## nfuA – Fe/S biogenesis protein NfuA, Escherichia coli

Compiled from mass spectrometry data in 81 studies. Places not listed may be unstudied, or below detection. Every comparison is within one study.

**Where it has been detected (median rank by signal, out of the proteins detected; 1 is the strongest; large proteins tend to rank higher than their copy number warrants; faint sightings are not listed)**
- cultured cells (Escherichia coli with Escherichia phage hildybeyeler); rank 270 of 2400 (1 study)
- biofilm; rank 290 of 2100 (2 studies, 200 to 390)
- cultured cells; rank 370 of 1600 (68 studies, middle half 280 to 470)
- cultured cells (Escherichia coli with Escherichia virus T7); rank 520 of 2700 (1 study)
- adhered cells; rank 350 of 1000 (1 study)
- cultured cells (Escherichia coli with Eggerthella lenta); rank 440 of 1300 (1 study)
- cultured cells (Escherichia coli with Piromyces finnis); rank 510 of 1600 (1 study)
- SNU-C5 cells (Homo sapiens with Escherichia coli); rank 4500 of 9100 (1 study)

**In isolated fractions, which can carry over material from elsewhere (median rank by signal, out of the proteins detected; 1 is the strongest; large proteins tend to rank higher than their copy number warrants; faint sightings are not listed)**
- cultured cells, insoluble fraction; rank 350 of 1600 (2 studies, 270 to 420)
- cultured cells, 20S particles; rank 300 of 1100 (1 study)
- cultured cells, soluble high molecular weight fraction; rank 500 of 1800 (1 study)
- cultured cells, soluble fraction; rank 560 of 2100 (1 study)

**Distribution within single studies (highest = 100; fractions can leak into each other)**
- fractions of cultured cells: Tris-soluble fraction 100, Tris/Triton X-100-soluble fraction 9

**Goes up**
- dnaKJ deletion vs wild type, in Escherichia coli MG1655 cells grown in LB: 4.3× (n=2)
- dnaKJ and lon deletion vs wild type, in Escherichia coli MG1655 cells grown in LB: 5.9× (n=2)
- CP4-57 prophage deletion vs wild type, mid-log in LB, in Escherichia coli BW25113 cultures: 1.5× (n=3)
- CP4-57 prophage deletion vs wild type, mid-log in LB, in Escherichia coli MG1655 cultures: 1.5× (n=3)
- editing-deficient IleRS vs wild-type IleRS, both with clpB deletion and valine added, in Escherichia coli K-12 cells: 1.5× (n=4)
- valine added vs no addition, editing-deficient IleRS, in Escherichia coli K-12 cells: 1.5× (n=4)
- aerobic vs anaerobic growth, wild type, in uropathogenic Escherichia coli CFT073 cells grown in MOPS glucose minimal medium: 1.9× (n=3)
- 90 min outgrowth vs stationary phase (0 min), in Escherichia coli K-12 cells growing in LB: 2.2× (n=2)
- EPEC-1 TirAA infection (2 h) vs uninfected, in human SNU-C5 colorectal cancer cells: 39× (n=2)

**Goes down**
- periplasmic hGH production (DsbA signal peptide) vs empty vector, in Escherichia coli W3110 Δrha cells carrying a rhamnose-inducible expression vector, grown in LB: 1.6× (n=3)
- carbon starvation (4 h in M9 salts without carbon) vs exponential growth in LB, in Escherichia coli K-12 cultures grown in LB: 1.7× (n=2)
- early stationary phase vs exponential phase, in Escherichia coli K-12 DH5α cells grown in M9LB medium: 1.5× (n=3)

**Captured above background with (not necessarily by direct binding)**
- probe A-PM-P2 10 µM vs DMSO, in probe-labelled Escherichia coli K-12 cells, avidin pull-down: 2.4× (n=4)
- probe A-PM-P2 50 µM vs DMSO, in probe-labelled Escherichia coli K-12 cells, avidin pull-down: 8.5× (n=4)
- probe 1 (100 µM) vs DMSO, in Escherichia coli cultures labelled with lipoic acid probe and enriched on avidin beads: 5.8× (n=4)

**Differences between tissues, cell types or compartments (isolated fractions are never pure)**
- Tris/Triton X-100-soluble fraction vs Tris-soluble fraction, in Escherichia coli K-12 MG1655 cells grown in LB to early stationary phase: 6.4× lower (n=3)